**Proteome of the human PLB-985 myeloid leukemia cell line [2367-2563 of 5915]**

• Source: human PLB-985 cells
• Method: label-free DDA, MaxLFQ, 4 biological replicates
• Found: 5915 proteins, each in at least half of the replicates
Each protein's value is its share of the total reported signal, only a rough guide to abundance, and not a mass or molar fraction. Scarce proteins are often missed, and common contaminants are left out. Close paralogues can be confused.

{"Symbol": "PI4KA", "Name": "Phosphatidylinositol 4-kinase alpha", "Amount (ppm)": 48, "Detected in": "4/4"}
{"Symbol": "SPG21", "Name": "Maspardin", "Amount (ppm)": 48, "Detected in": "4/4"}
{"Symbol": "PEX14", "Name": "Peroxisomal membrane protein PEX14", "Amount (ppm)": 48, "Detected in": "4/4"}
{"Symbol": "GRIPAP1", "Name": "GRIP1-associated protein 1", "Amount (ppm)": 48, "Detected in": "4/4"}
{"Symbol": "SEC24D", "Name": "Protein transport protein Sec24D", "Amount (ppm)": 47, "Detected in": "4/4"}
{"Symbol": "SSU72", "Name": "RNA polymerase II subunit A C-terminal domain phosphatase SSU72", "Amount (ppm)": 47, "Detected in": "4/4"}
{"Symbol": "WDFY4", "Name": "WD repeat- and FYVE domain-containing protein 4", "Amount (ppm)": 47, "Detected in": "4/4"}
{"Symbol": "UBE4A", "Name": "Ubiquitin conjugation factor E4 A", "Amount (ppm)": 47, "Detected in": "4/4"}
{"Symbol": "CPPED1", "Name": "Serine/threonine-protein phosphatase CPPED1", "Amount (ppm)": 47, "Detected in": "4/4"}
{"Symbol": "SMARCA2", "Name": "SWI/SNF-related matrix-associated actin-dependent regulator of chromatin subfamily A member 2", "Amount (ppm)": 47, "Detected in": "4/4"}
{"Symbol": "NAA25", "Name": "N-alpha-acetyltransferase 25, NatB auxiliary subunit", "Amount (ppm)": 47, "Detected in": "4/4"}
{"Symbol": "MRRF", "Name": "Ribosome-recycling factor, mitochondrial", "Amount (ppm)": 47, "Detected in": "4/4"}
{"Symbol": "FNBP1", "Name": "Formin-binding protein 1", "Amount (ppm)": 47, "Detected in": "4/4"}
{"Symbol": "BRD2", "Name": "Bromodomain-containing protein 2", "Amount (ppm)": 47, "Detected in": "4/4"}
{"Symbol": "AGO2", "Name": "Protein argonaute-2", "Amount (ppm)": 47, "Detected in": "4/4"}
{"Symbol": "MBOAT7", "Name": "Membrane-bound acylglycerophosphatidylinositol O-acyltransferase MBOAT7", "Amount (ppm)": 47, "Detected in": "4/4"}
{"Symbol": "MAPRE2", "Name": "Microtubule-associated protein RP/EB family member 2", "Amount (ppm)": 47, "Detected in": "4/4"}
{"Symbol": "ATP6V0A2", "Name": "V-type proton ATPase 116 kDa subunit a 2", "Amount (ppm)": 47, "Detected in": "4/4"}
{"Symbol": "DCAF7", "Name": "DDB1- and CUL4-associated factor 7", "Amount (ppm)": 47, "Detected in": "4/4"}
{"Symbol": "EIF2B5", "Name": "Translation initiation factor eIF2B subunit epsilon", "Amount (ppm)": 47, "Detected in": "4/4"}
{"Symbol": "UTP3", "Name": "Something about silencing protein 10", "Amount (ppm)": 47, "Detected in": "4/4"}
{"Symbol": "KPNA6", "Name": "Importin subunit alpha-7", "Amount (ppm)": 47, "Detected in": "4/4"}
{"Symbol": "SMAD4", "Name": "Mothers against decapentaplegic homolog 4", "Amount (ppm)": 47, "Detected in": "4/4"}
{"Symbol": "DGLUCY", "Name": "D-glutamate cyclase, mitochondrial", "Amount (ppm)": 47, "Detected in": "4/4"}
{"Symbol": "FAM107B", "Name": "Protein FAM107B", "Amount (ppm)": 47, "Detected in": "4/4"}
{"Symbol": "YTHDC1", "Name": "YTH domain-containing protein 1", "Amount (ppm)": 47, "Detected in": "4/4"}
{"Symbol": "TONSL", "Name": "Tonsoku-like protein", "Amount (ppm)": 47, "Detected in": "4/4"}
{"Symbol": "PPIL4", "Name": "Peptidyl-prolyl cis-trans isomerase-like 4", "Amount (ppm)": 47, "Detected in": "4/4"}
{"Symbol": "FAM50A", "Name": "Protein FAM50A", "Amount (ppm)": 46, "Detected in": "4/4"}
{"Symbol": "GALE", "Name": "UDP-glucose 4-epimerase", "Amount (ppm)": 46, "Detected in": "4/4"}
{"Symbol": "NLE1", "Name": "Notchless protein homolog 1", "Amount (ppm)": 46, "Detected in": "4/4"}
{"Symbol": "POLR2E", "Name": "DNA-directed RNA polymerases I, II, and III subunit RPABC1", "Amount (ppm)": 46, "Detected in": "4/4"}
{"Symbol": "BDH1", "Name": "D-beta-hydroxybutyrate dehydrogenase, mitochondrial", "Amount (ppm)": 46, "Detected in": "4/4"}
{"Symbol": "HSPBP1", "Name": "Hsp70-binding protein 1", "Amount (ppm)": 46, "Detected in": "4/4"}
{"Symbol": "ITGAL", "Name": "Integrin alpha-L", "Amount (ppm)": 46, "Detected in": "4/4"}
{"Symbol": "UBAP2", "Name": "Ubiquitin-associated protein 2", "Amount (ppm)": 46, "Detected in": "4/4"}
{"Symbol": "PRCC", "Name": "Proline-rich protein PRCC", "Amount (ppm)": 46, "Detected in": "4/4"}
{"Symbol": "RBM19", "Name": "Probable RNA-binding protein 19", "Amount (ppm)": 46, "Detected in": "4/4"}
{"Symbol": "NT5DC1", "Name": "5'-nucleotidase domain-containing protein 1", "Amount (ppm)": 46, "Detected in": "4/4"}
{"Symbol": "FHOD1", "Name": "FH1/FH2 domain-containing protein 1", "Amount (ppm)": 46, "Detected in": "4/4"}
{"Symbol": "MATK", "Name": "Megakaryocyte-associated tyrosine-protein kinase", "Amount (ppm)": 46, "Detected in": "4/4"}
{"Symbol": "WASF2", "Name": "Actin-binding protein WASF2", "Amount (ppm)": 46, "Detected in": "4/4"}
{"Symbol": "PHRF1", "Name": "PHD and RING finger domain-containing protein 1", "Amount (ppm)": 46, "Detected in": "4/4"}
{"Symbol": "POLA1", "Name": "DNA polymerase alpha catalytic subunit", "Amount (ppm)": 46, "Detected in": "4/4"}
{"Symbol": "TP53RK", "Name": "EKC/KEOPS complex subunit TP53RK", "Amount (ppm)": 46, "Detected in": "4/4"}
{"Symbol": "RAB32", "Name": "Ras-related protein Rab-32", "Amount (ppm)": 46, "Detected in": "4/4"}
{"Symbol": "SDCBP", "Name": "Syntenin-1", "Amount (ppm)": 46, "Detected in": "4/4"}
{"Symbol": "TELO2", "Name": "Telomere length regulation protein TEL2 homolog", "Amount (ppm)": 46, "Detected in": "4/4"}
{"Symbol": "DPP9", "Name": "Dipeptidyl peptidase 9", "Amount (ppm)": 46, "Detected in": "4/4"}
{"Symbol": "STXBP3", "Name": "Syntaxin-binding protein 3", "Amount (ppm)": 46, "Detected in": "4/4"}
{"Symbol": "PTRHD1", "Name": "Putative peptidyl-tRNA hydrolase PTRHD1", "Amount (ppm)": 46, "Detected in": "4/4"}
{"Symbol": "ERGIC3", "Name": "Endoplasmic reticulum-Golgi intermediate compartment protein 3", "Amount (ppm)": 46, "Detected in": "4/4"}
{"Symbol": "WASHC5", "Name": "WASH complex subunit 5", "Amount (ppm)": 46, "Detected in": "4/4"}
{"Symbol": "DCUN1D5", "Name": "DCN1-like protein 5", "Amount (ppm)": 46, "Detected in": "4/4"}
{"Symbol": "BPTF", "Name": "Nucleosome-remodeling factor subunit BPTF", "Amount (ppm)": 46, "Detected in": "4/4"}
{"Symbol": "DYNLRB1", "Name": "Dynein light chain roadblock-type 1", "Amount (ppm)": 46, "Detected in": "4/4"}
{"Symbol": "STAU1", "Name": "Double-stranded RNA-binding protein Staufen homolog 1", "Amount (ppm)": 46, "Detected in": "4/4"}
{"Symbol": "SYAP1", "Name": "Synapse-associated protein 1", "Amount (ppm)": 46, "Detected in": "4/4"}
{"Symbol": "LAT2", "Name": "Linker for activation of T-cells family member 2", "Amount (ppm)": 46, "Detected in": "4/4"}
{"Symbol": "MPP1", "Name": "55 kDa erythrocyte membrane protein", "Amount (ppm)": 46, "Detected in": "4/4"}
{"Symbol": "ARPC1A", "Name": "Actin-related protein 2/3 complex subunit 1A", "Amount (ppm)": 46, "Detected in": "4/4"}
{"Symbol": "ATP6V0A1", "Name": "V-type proton ATPase 116 kDa subunit a 1", "Amount (ppm)": 46, "Detected in": "4/4"}
{"Symbol": "AAMP", "Name": "Angio-associated migratory cell protein", "Amount (ppm)": 46, "Detected in": "4/4"}
{"Symbol": "SPR", "Name": "Sepiapterin reductase", "Amount (ppm)": 46, "Detected in": "4/4"}
{"Symbol": "GNS", "Name": "N-acetylglucosamine-6-sulfatase", "Amount (ppm)": 46, "Detected in": "4/4"}
{"Symbol": "EHMT1", "Name": "Histone-lysine N-methyltransferase EHMT1", "Amount (ppm)": 46, "Detected in": "4/4"}
{"Symbol": "PREB", "Name": "Guanine nucleotide-exchange factor SEC12", "Amount (ppm)": 46, "Detected in": "4/4"}
{"Symbol": "CCDC43", "Name": "Coiled-coil domain-containing protein 43", "Amount (ppm)": 45, "Detected in": "4/4"}
{"Symbol": "GMIP", "Name": "GEM-interacting protein", "Amount (ppm)": 45, "Detected in": "4/4"}
{"Symbol": "SYPL1", "Name": "Synaptophysin-like protein 1", "Amount (ppm)": 45, "Detected in": "4/4"}
{"Symbol": "NOL8", "Name": "Nucleolar protein 8", "Amount (ppm)": 45, "Detected in": "4/4"}
{"Symbol": "ARFGAP1", "Name": "ADP-ribosylation factor GTPase-activating protein 1", "Amount (ppm)": 45, "Detected in": "4/4"}
{"Symbol": "PAK1IP1", "Name": "p21-activated protein kinase-interacting protein 1", "Amount (ppm)": 45, "Detected in": "4/4"}
{"Symbol": "MRPS18B", "Name": "Small ribosomal subunit protein mS40", "Amount (ppm)": 45, "Detected in": "4/4"}
{"Symbol": "DCUN1D1", "Name": "DCN1-like protein 1", "Amount (ppm)": 45, "Detected in": "4/4"}
{"Symbol": "COPS6", "Name": "COP9 signalosome complex subunit 6", "Amount (ppm)": 45, "Detected in": "4/4"}
{"Symbol": "MRPS6", "Name": "Small ribosomal subunit protein bS6m", "Amount (ppm)": 45, "Detected in": "4/4"}
{"Symbol": "NAGA", "Name": "Alpha-N-acetylgalactosaminidase", "Amount (ppm)": 45, "Detected in": "4/4"}
{"Symbol": "NARS2", "Name": "Asparaginyl-tRNA synthetase", "Amount (ppm)": 45, "Detected in": "4/4"}
{"Symbol": "TNPO2", "Name": "Transportin-2", "Amount (ppm)": 45, "Detected in": "4/4"}
{"Symbol": "BAG1", "Name": "BAG family molecular chaperone regulator 1", "Amount (ppm)": 45, "Detected in": "4/4"}
{"Symbol": "ABCB7", "Name": "Iron-sulfur clusters transporter ABCB7, mitochondrial", "Amount (ppm)": 45, "Detected in": "4/4"}
{"Symbol": "NBN", "Name": "Nibrin", "Amount (ppm)": 45, "Detected in": "4/4"}
{"Symbol": "CHMP2A", "Name": "Charged multivesicular body protein 2a", "Amount (ppm)": 45, "Detected in": "4/4"}
{"Symbol": "SPCS1", "Name": "Signal peptidase complex subunit 1", "Amount (ppm)": 45, "Detected in": "4/4"}
{"Symbol": "DSTN", "Name": "Destrin", "Amount (ppm)": 45, "Detected in": "4/4"}
{"Symbol": "USP19", "Name": "Ubiquitin carboxyl-terminal hydrolase 19", "Amount (ppm)": 45, "Detected in": "4/4"}
{"Symbol": "MRPL30", "Name": "Large ribosomal subunit protein uL30m", "Amount (ppm)": 45, "Detected in": "4/4"}
{"Symbol": "RTN1", "Name": "Reticulon-1", "Amount (ppm)": 45, "Detected in": "4/4"}
{"Symbol": "LANCL1", "Name": "Glutathione S-transferase LANCL1", "Amount (ppm)": 45, "Detected in": "4/4"}
{"Symbol": "HSPA14", "Name": "Heat shock 70 kDa protein 14", "Amount (ppm)": 45, "Detected in": "4/4"}
{"Symbol": "ANAPC1", "Name": "Anaphase-promoting complex subunit 1", "Amount (ppm)": 45, "Detected in": "4/4"}
{"Symbol": "PIK3R4", "Name": "Phosphoinositide 3-kinase regulatory subunit 4", "Amount (ppm)": 45, "Detected in": "4/4"}
{"Symbol": "TBC1D5", "Name": "TBC1 domain family member 5", "Amount (ppm)": 45, "Detected in": "4/4"}
{"Symbol": "FRYL", "Name": "Protein furry homolog-like", "Amount (ppm)": 45, "Detected in": "4/4"}
{"Symbol": "CARM1", "Name": "Histone-arginine methyltransferase CARM1", "Amount (ppm)": 45, "Detected in": "4/4"}
{"Symbol": "RELA", "Name": "RELA protein", "Amount (ppm)": 45, "Detected in": "4/4"}
{"Symbol": "RTTN", "Name": "Rotatin", "Amount (ppm)": 45, "Detected in": "2/4"}
{"Symbol": "RMC1", "Name": "Regulator of MON1-CCZ1 complex", "Amount (ppm)": 45, "Detected in": "4/4"}
{"Symbol": "PTPN12", "Name": "Tyrosine-protein phosphatase non-receptor type 12", "Amount (ppm)": 45, "Detected in": "4/4"}
{"Symbol": "CCDC88B", "Name": "Coiled-coil domain-containing protein 88B", "Amount (ppm)": 45, "Detected in": "4/4"}
{"Symbol": "SERPINB6", "Name": "Serpin B6", "Amount (ppm)": 44, "Detected in": "4/4"}
{"Symbol": "MAGED2", "Name": "Melanoma-associated antigen D2", "Amount (ppm)": 44, "Detected in": "4/4"}
{"Symbol": "AFG2A", "Name": "ATPase family gene 2 protein homolog A", "Amount (ppm)": 44, "Detected in": "4/4"}
{"Symbol": "FTH1", "Name": "Ferritin heavy chain", "Amount (ppm)": 44, "Detected in": "4/4"}
{"Symbol": "CHLSN", "Name": "Protein cholesin", "Amount (ppm)": 44, "Detected in": "4/4"}
{"Symbol": "CWC15", "Name": "Spliceosome-associated protein CWC15 homolog", "Amount (ppm)": 44, "Detected in": "4/4"}
{"Symbol": "CTBP2", "Name": "C-terminal-binding protein 2", "Amount (ppm)": 44, "Detected in": "4/4"}
{"Symbol": "RPE", "Name": "Ribulose-phosphate 3-epimerase", "Amount (ppm)": 44, "Detected in": "4/4"}
{"Symbol": "KYAT3", "Name": "Kynurenine--oxoglutarate transaminase 3", "Amount (ppm)": 44, "Detected in": "4/4"}
{"Symbol": "CKS1B", "Name": "Cyclin-dependent kinases regulatory subunit 1", "Amount (ppm)": 44, "Detected in": "4/4"}
{"Symbol": "ZMAT2", "Name": "Zinc finger matrin-type protein 2", "Amount (ppm)": 44, "Detected in": "4/4"}
{"Symbol": "ARF5", "Name": "ADP-ribosylation factor 5", "Amount (ppm)": 44, "Detected in": "4/4"}
{"Symbol": "CSTF1", "Name": "Cleavage stimulation factor subunit 1", "Amount (ppm)": 44, "Detected in": "4/4"}
{"Symbol": "FDXR", "Name": "NADPH:adrenodoxin oxidoreductase, mitochondrial", "Amount (ppm)": 44, "Detected in": "4/4"}
{"Symbol": "GPKOW", "Name": "G-patch domain and KOW motifs-containing protein", "Amount (ppm)": 44, "Detected in": "4/4"}
{"Symbol": "THOC7", "Name": "THO complex subunit 7", "Amount (ppm)": 44, "Detected in": "4/4"}
{"Symbol": "SPOUT1", "Name": "28S rRNA (uridine-N(3))-methyltransferase", "Amount (ppm)": 44, "Detected in": "4/4"}
{"Symbol": "ACBD3", "Name": "Golgi resident protein GCP60", "Amount (ppm)": 44, "Detected in": "4/4"}
{"Symbol": "RAB44", "Name": "Ras-related protein Rab-44", "Amount (ppm)": 44, "Detected in": "4/4"}
{"Symbol": "RLIG1", "Name": "RNA ligase 1", "Amount (ppm)": 44, "Detected in": "4/4"}
{"Symbol": "PHF3", "Name": "PHD finger protein 3", "Amount (ppm)": 44, "Detected in": "4/4"}
{"Symbol": "DRAP1", "Name": "Dr1-associated corepressor", "Amount (ppm)": 44, "Detected in": "4/4"}
{"Symbol": "MBD3", "Name": "Methyl-CpG-binding domain protein 3", "Amount (ppm)": 44, "Detected in": "4/4"}
{"Symbol": "CLCC1", "Name": "Chloride channel CLIC-like protein 1", "Amount (ppm)": 44, "Detected in": "4/4"}
{"Symbol": "ASNS", "Name": "Asparagine synthetase [glutamine-hydrolyzing]", "Amount (ppm)": 44, "Detected in": "4/4"}
{"Symbol": "PSMB10", "Name": "Proteasome subunit beta type-10", "Amount (ppm)": 44, "Detected in": "4/4"}
{"Symbol": "TAX1BP1", "Name": "Tax1-binding protein 1", "Amount (ppm)": 44, "Detected in": "4/4"}
{"Symbol": "PEX11B", "Name": "Peroxisomal membrane protein 11B", "Amount (ppm)": 44, "Detected in": "4/4"}
{"Symbol": "PPP4R2", "Name": "Serine/threonine-protein phosphatase 4 regulatory subunit 2", "Amount (ppm)": 44, "Detected in": "4/4"}
{"Symbol": "NDRG3", "Name": "Protein NDRG3", "Amount (ppm)": 44, "Detected in": "4/4"}
{"Symbol": "CD99", "Name": "CD99 antigen", "Amount (ppm)": 43, "Detected in": "4/4"}
{"Symbol": "WTAP", "Name": "Pre-mRNA-splicing regulator WTAP", "Amount (ppm)": 43, "Detected in": "4/4"}
{"Symbol": "ARRB1", "Name": "Beta-arrestin-1", "Amount (ppm)": 43, "Detected in": "4/4"}
{"Symbol": "GYG1", "Name": "Glycogenin-1", "Amount (ppm)": 43, "Detected in": "4/4"}
{"Symbol": "PRKACB", "Name": "cAMP-dependent protein kinase catalytic subunit beta", "Amount (ppm)": 43, "Detected in": "4/4"}
{"Symbol": "PPP4R3A", "Name": "Serine/threonine-protein phosphatase 4 regulatory subunit 3A", "Amount (ppm)": 43, "Detected in": "4/4"}
{"Symbol": "PTDSS1", "Name": "Phosphatidylserine synthase 1", "Amount (ppm)": 43, "Detected in": "4/4"}
{"Symbol": "BCKDHA", "Name": "2-oxoisovalerate dehydrogenase subunit alpha, mitochondrial", "Amount (ppm)": 43, "Detected in": "4/4"}
{"Symbol": "ZNF143", "Name": "Zinc finger protein 143", "Amount (ppm)": 43, "Detected in": "4/4"}
{"Symbol": "MYO9B", "Name": "Unconventional myosin-IXb", "Amount (ppm)": 43, "Detected in": "4/4"}
{"Symbol": "DHX29", "Name": "ATP-dependent RNA helicase DHX29", "Amount (ppm)": 43, "Detected in": "4/4"}
{"Symbol": "NCF4", "Name": "Neutrophil cytosol factor 4", "Amount (ppm)": 43, "Detected in": "4/4"}
{"Symbol": "TRIM33", "Name": "E3 ubiquitin-protein ligase TRIM33", "Amount (ppm)": 43, "Detected in": "4/4"}
{"Symbol": "UGDH", "Name": "UDP-glucose 6-dehydrogenase", "Amount (ppm)": 43, "Detected in": "4/4"}
{"Symbol": "CTDSPL2", "Name": "CTD small phosphatase-like protein 2", "Amount (ppm)": 43, "Detected in": "4/4"}
{"Symbol": "NDUFB7", "Name": "NADH dehydrogenase [ubiquinone] 1 beta subcomplex subunit 7", "Amount (ppm)": 43, "Detected in": "4/4"}
{"Symbol": "GALNT7", "Name": "N-acetylgalactosaminyltransferase 7", "Amount (ppm)": 43, "Detected in": "4/4"}
{"Symbol": "PPP1R2/PPP1R2B", "Name": "Protein phosphatase inhibitor 2", "Amount (ppm)": 43, "Detected in": "4/4"}
{"Symbol": "NGDN", "Name": "Neuroguidin", "Amount (ppm)": 43, "Detected in": "4/4"}
{"Symbol": "CCDC88A", "Name": "Girdin", "Amount (ppm)": 43, "Detected in": "4/4"}
{"Symbol": "INTS13", "Name": "Integrator complex subunit 13", "Amount (ppm)": 43, "Detected in": "4/4"}
{"Symbol": "UQCR10", "Name": "Cytochrome b-c1 complex subunit 9", "Amount (ppm)": 43, "Detected in": "4/4"}
{"Symbol": "CST7", "Name": "Cystatin-F", "Amount (ppm)": 43, "Detected in": "4/4"}
{"Symbol": "MFSD10", "Name": "Major facilitator superfamily domain-containing protein 10", "Amount (ppm)": 43, "Detected in": "4/4"}
{"Symbol": "SASH3", "Name": "SAM and SH3 domain-containing protein 3", "Amount (ppm)": 43, "Detected in": "4/4"}
{"Symbol": "GTF3C2", "Name": "General transcription factor 3C polypeptide 2", "Amount (ppm)": 43, "Detected in": "4/4"}
{"Symbol": "GADD45GIP1", "Name": "Large ribosomal subunit protein mL64", "Amount (ppm)": 43, "Detected in": "4/4"}
{"Symbol": "GTPBP10", "Name": "GTP-binding protein 10", "Amount (ppm)": 43, "Detected in": "4/4"}
{"Symbol": "GOLM1", "Name": "Golgi membrane protein 1", "Amount (ppm)": 43, "Detected in": "4/4"}
{"Symbol": "NDUFB9", "Name": "NADH dehydrogenase [ubiquinone] 1 beta subcomplex subunit 9", "Amount (ppm)": 42, "Detected in": "4/4"}
{"Symbol": "DIS3L2", "Name": "DIS3-like exonuclease 2", "Amount (ppm)": 42, "Detected in": "4/4"}
{"Symbol": "POLA2", "Name": "DNA polymerase alpha subunit B", "Amount (ppm)": 42, "Detected in": "4/4"}
{"Symbol": "MRPL27", "Name": "Large ribosomal subunit protein bL27m", "Amount (ppm)": 42, "Detected in": "4/4"}
{"Symbol": "TFB2M", "Name": "Dimethyladenosine transferase 2, mitochondrial", "Amount (ppm)": 42, "Detected in": "4/4"}
{"Symbol": "SCARB1", "Name": "Scavenger receptor class B member 1", "Amount (ppm)": 42, "Detected in": "4/4"}
{"Symbol": "ELP3", "Name": "Elongator complex protein 3", "Amount (ppm)": 42, "Detected in": "4/4"}
{"Symbol": "NVL", "Name": "Nuclear valosin-containing protein-like", "Amount (ppm)": 42, "Detected in": "4/4"}
{"Symbol": "URB2", "Name": "Unhealthy ribosome biogenesis protein 2 homolog", "Amount (ppm)": 42, "Detected in": "4/4"}
{"Symbol": "HAX1", "Name": "HCLS1-associated protein X-1", "Amount (ppm)": 42, "Detected in": "4/4"}
{"Symbol": "CHAF1A", "Name": "Chromatin assembly factor 1 subunit A", "Amount (ppm)": 42, "Detected in": "4/4"}
{"Symbol": "TM9SF4", "Name": "Transmembrane 9 superfamily member 4", "Amount (ppm)": 42, "Detected in": "4/4"}
{"Symbol": "GRAMD4", "Name": "GRAM domain-containing protein 4", "Amount (ppm)": 42, "Detected in": "4/4"}
{"Symbol": "SYNE3", "Name": "Nesprin-3", "Amount (ppm)": 42, "Detected in": "4/4"}
{"Symbol": "NUP37", "Name": "Nucleoporin Nup37", "Amount (ppm)": 42, "Detected in": "4/4"}
{"Symbol": "PBDC1", "Name": "Protein PBDC1", "Amount (ppm)": 42, "Detected in": "4/4"}
{"Symbol": "MAZ", "Name": "Myc-associated zinc finger protein", "Amount (ppm)": 42, "Detected in": "4/4"}
{"Symbol": "HIBADH", "Name": "3-hydroxyisobutyrate dehydrogenase, mitochondrial", "Amount (ppm)": 42, "Detected in": "4/4"}
{"Symbol": "SCFD1", "Name": "Sec1 family domain-containing protein 1", "Amount (ppm)": 42, "Detected in": "4/4"}
{"Symbol": "AGFG1", "Name": "Arf-GAP domain and FG repeat-containing protein 1", "Amount (ppm)": 42, "Detected in": "4/4"}
{"Symbol": "MRPL42", "Name": "Large ribosomal subunit protein mL42", "Amount (ppm)": 42, "Detected in": "4/4"}
{"Symbol": "RTCA", "Name": "RNA 3'-terminal phosphate cyclase", "Amount (ppm)": 42, "Detected in": "4/4"}
{"Symbol": "TMED7/TICAM2", "Name": "Transmembrane emp24 domain-containing protein 7", "Amount (ppm)": 42, "Detected in": "4/4"}
{"Symbol": "CARD9", "Name": "Caspase recruitment domain-containing protein 9", "Amount (ppm)": 42, "Detected in": "4/4"}
{"Symbol": "SCO2", "Name": "Protein SCO2 homolog, mitochondrial", "Amount (ppm)": 42, "Detected in": "4/4"}
{"Symbol": "EXOSC7", "Name": "Exosome complex component RRP42", "Amount (ppm)": 42, "Detected in": "4/4"}
{"Symbol": "EXOSC6", "Name": "Exosome complex component MTR3", "Amount (ppm)": 41, "Detected in": "4/4"}
{"Symbol": "DNPH1", "Name": "5-hydroxymethyl-dUMP N-hydrolase", "Amount (ppm)": 41, "Detected in": "4/4"}
{"Symbol": "STRN", "Name": "Striatin", "Amount (ppm)": 41, "Detected in": "4/4"}
{"Symbol": "IPO8", "Name": "Importin-8", "Amount (ppm)": 41, "Detected in": "4/4"}
{"Symbol": "ELP2", "Name": "Elongator complex protein 2", "Amount (ppm)": 41, "Detected in": "4/4"}
{"Symbol": "ENY2", "Name": "Transcription and mRNA export factor ENY2", "Amount (ppm)": 41, "Detected in": "4/4"}
{"Symbol": "IWS1", "Name": "Protein IWS1 homolog", "Amount (ppm)": 41, "Detected in": "4/4"}
{"Symbol": "ISY1", "Name": "Pre-mRNA-splicing factor ISY1 homolog", "Amount (ppm)": 41, "Detected in": "4/4"}
{"Symbol": "TOMM7", "Name": "Mitochondrial import receptor subunit TOM7 homolog", "Amount (ppm)": 41, "Detected in": "4/4"}
{"Symbol": "CRTAP", "Name": "Cartilage-associated protein", "Amount (ppm)": 41, "Detected in": "4/4"}
{"Symbol": "TXNRD2", "Name": "Thioredoxin reductase 2, mitochondrial", "Amount (ppm)": 41, "Detected in": "4/4"}